== Pde6c Cone cGMP-specific 3',5'-cyclic phosphodiesterase subunit alpha' in Mus musculus ==

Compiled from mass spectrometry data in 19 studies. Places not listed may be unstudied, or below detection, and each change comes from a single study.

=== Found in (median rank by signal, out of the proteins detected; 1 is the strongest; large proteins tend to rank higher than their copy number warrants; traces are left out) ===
* cone photoreceptors	rank 160 of 1100 (1 study)
* neural retina	rank 1600 of 6200 (2 studies, 650 to 2500)
* retina	rank 1200 of 3100 (13 studies, middle half 1000 to 1500)
* B cells	rank 1400 of 3400 (1 study)

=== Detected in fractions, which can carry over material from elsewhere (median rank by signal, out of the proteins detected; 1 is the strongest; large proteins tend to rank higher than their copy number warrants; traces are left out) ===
* retina photoreceptor segments, photoreceptor segments	rank 300 of 3000 (1 study)
* liver, nucleus	rank 610 of 2800 (1 study)
* brain, pericentric heterochromatin	rank 650 of 2800 (1 study)

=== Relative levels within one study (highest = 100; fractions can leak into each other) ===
* cone photoreceptors 100, retina 15

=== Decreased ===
* Oat knockout vs heterozygous [retina of Oat mutant mouse line]: 1.8x (n=4)

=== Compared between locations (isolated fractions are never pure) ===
* outer nuclear layer vs photoreceptor segments, in control mice [Mus musculus]: 16x lower (n=6)